Title: Cer 44:3;O2

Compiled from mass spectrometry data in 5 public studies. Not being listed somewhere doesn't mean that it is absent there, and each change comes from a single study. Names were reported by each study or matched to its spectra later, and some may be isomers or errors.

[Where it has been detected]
* whole body (Haemonchus contortus); 1 study
* aortic valve (Homo sapiens); 1 study
* RCC4 cells (Homo sapiens); 1 study
* bone marrow-derived macrophages (Mus musculus); 1 study
* blood serum (Rattus norvegicus); 1 study

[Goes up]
* fibrotic vs mildly diseased section [tricuspid aortic valve tissue from female patients with fibro-calcific aortic valve disease]: 4.7× (n=6)
* calcific vs mildly diseased section [tricuspid aortic valve tissue from female patients with fibro-calcific aortic valve disease]: 6.6× (n=6)
* calcific vs mildly diseased section [tricuspid aortic valve tissue from male patients with fibro-calcific aortic valve disease]: 1.7× (n=8)